Title: Lysophosphatidylcholine species after PNPLA6 knockdown in human ARPE-19 retinal pigment epithelial cells

PNPLA6, also called neuropathy target esterase, is a calcium-independent phospholipase that breaks down phosphatidylcholine and lysophosphatidylcholine (LPC). Its loss causes retinal degeneration, including retinitis pigmentosa. Here ARPE-19 cells, a human retinal pigment epithelium line, were treated with siRNA against PNPLA6 or a non-targeting control siRNA. LPC species were then quantified per million cells by targeted LC-MS/MS.

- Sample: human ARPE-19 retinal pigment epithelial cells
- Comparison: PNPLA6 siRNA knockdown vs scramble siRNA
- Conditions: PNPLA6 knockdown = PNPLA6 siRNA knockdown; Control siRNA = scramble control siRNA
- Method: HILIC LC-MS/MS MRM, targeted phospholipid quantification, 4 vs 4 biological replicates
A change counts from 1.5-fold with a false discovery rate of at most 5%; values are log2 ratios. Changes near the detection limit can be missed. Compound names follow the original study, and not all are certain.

Of 12 compounds compared, 1 was higher and none lower in “PNPLA6 knockdown” than in “Control siRNA”.

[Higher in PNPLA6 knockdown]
- LPC 20:5	+0.8, 4/4 agree, q=0.04

Eicosapentaenoyl LPC (20:5), one of the least abundant species measured, rose with knockdown. The knockdown was transient and siRNA-mediated.